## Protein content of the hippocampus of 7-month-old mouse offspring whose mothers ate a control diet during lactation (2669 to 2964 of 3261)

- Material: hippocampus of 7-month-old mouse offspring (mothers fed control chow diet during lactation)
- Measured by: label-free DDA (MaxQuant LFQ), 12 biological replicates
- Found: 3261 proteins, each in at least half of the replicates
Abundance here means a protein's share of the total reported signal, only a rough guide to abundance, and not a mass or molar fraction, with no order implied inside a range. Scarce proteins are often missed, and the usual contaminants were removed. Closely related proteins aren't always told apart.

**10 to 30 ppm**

- 5730455P16Rik
- Abcf1
- Acat3
- Acin1
- Acp6
- Acss1
- Acy1
- Adcy5/Adcy6
- Adgrb1
- Agap1
- Ak2
- Akap12
- Akt1s1
- Aktip
- Ankmy2
- Anxa3
- Ap3b1
- Api5
- Aqr
- Arfgef1
- Arfgef3
- Arhgap21
- Arhgap26
- Arhgef11
- Arl6
- Armc8
- Arvcf
- Atat1
- Atg2b
- Atp6ap2
- Atp9a
- Avl9
- Bcam
- Bcat2
- Bola1
- Bzw1
- Ca14
- Cab39l
- Camsap3
- Capn1
- Carm1
- Castor2
- Cbl
- Cbs
- Ccar1
- Cdh10
- Cdk16
- Cep170
- Cfap418
- Chd4
- Chmp7
- Chn1
- Clvs2
- Cnot1
- Commd5
- Cops7b
- Coq5
- Coq8a
- Cp
- Cpped1
- Crtac1
- Cryzl2
- Ctsl
- Cygb
- Dap3
- Ddhd1
- Ddhd2
- Ddx42
- Dhodh
- Diaph1
- Dis3l2
- Dkc1
- Dnajb1
- Dnajb6
- Dnajc13
- Dnajc7
- Dock10
- Dpm1
- Drap1
- Ech1
- Edc4
- Efl1
- Efr3a
- Elp3
- Emb
- Emc8
- Endog
- Ero1a
- Esyt2
- Evi5l
- Fads2
- Fam120c
- Fam131b
- Fbxo21
- Fbxo22
- Fbxo7
- Fdx2
- Fga
- Fgb
- Fibp
- Fkbp5
- Flad1
- Flii
- Fmn2
- Fmnl1
- Fmnl2
- Fmr1
- Fnbp1
- Fnta
- Fry
- Fuom
- Fxr1
- Gcn1
- Gde1
- Get4
- Gfer
- Gfm1
- Gfod1
- Glrx2
- Gm45808
- Gmpr2
- Gpt2
- Hccs
- Hcfc1
- Hspbp1
- Htra1
- Ighm
- Iglon5
- Igsf21
- Ilk
- Ilkap
- Inpp5j
- Itgam
- Itsn2
- Kidins220
- Kifap3
- Kyat3
- Larp1
- Lcp1
- Lin7b
- Lnpep
- Lpgat1
- Lrrc40
- Lrrfip1
- Luzp1
- Map2k6
- Map2k7
- Mark3
- Mast3
- Mcrip1
- Mesd
- Mogs
- Mon2
- Mrpl19
- Mrps11
- Mrps27
- Mrps34
- Mrrf
- Msrb2
- Mta2
- Mtss2
- Mug1
- Mydgf
- Nanp
- Ncbp1
- Ncoa5
- Necab1
- Nell2
- Nenf
- Nt5c3b
- Nt5m
- Ntng1
- Nudcd3
- Numa1
- Oxsr1
- Pacs2
- Palmd
- Pam
- Parp1
- Pdpr
- Pex19
- Pick1
- Pkia
- Plcd1
- Pnma8b
- Pnpt1
- Poldip2
- Ppp6r1
- Prex1
- Prkaa2
- Prkab2
- Prrc2a
- Prune2
- Psme3
- Ptcd3
- Ptdss1
- Ptpre
- Ptprg
- Ptprn
- Rab15
- Rab23
- Rab27b
- Rab4a
- Rab9a
- Ralgapa1
- Ranbp6
- Raph1
- Rasa3
- Rasgrp1
- Rbm25
- Rcc1
- Rgs10
- Ric8a
- Rlbp1
- Rnf11
- Rp2
- Rundc3a
- S100a16
- Sar1b
- Sarnp
- Sart3
- Scg5
- Sema7a
- Sephs1
- Setd3
- Sf3b5
- Shisa9
- Shmt2
- Skic8
- Slc12a6
- Slc39a10
- Slc4a7
- Slc4a8
- Slc7a11
- Slmap
- Smarca5
- Smu1
- Snap29
- Snrpd2
- Snrpf
- Sorl1
- Spag9
- Spock1
- Sqstm1
- Srp68
- Ssr1
- Ssrp1
- Stat3
- Stk32c
- Stx6
- Suox
- Supv3l1
- Syt12
- Tacc1
- Taok2
- Tbc1d17
- Tbcd
- Tcp11l1
- Tenm2
- Tenm4
- Tgm2
- Tjp2
- Tmco1
- Tmem43
- Tnc
- Tns3
- Tomm5
- Top1
- Top2b
- Traf3
- Trappc4
- Trhde
- Trim46
- Ttc1
- Uap1l1
- Ube3c
- Ube4a
- Umps
- Urod
- Usp10
- Usp47
- Vac14
- Vamp7
- Vps13a
- Vps13d
- Vps18
- Vps33a
- Vps35l
- Vwa8
- Washc5
- Xpo5
- Zc2hc1a
- Zfyve1
- Zmpste24
- Znf326
- Zyg11b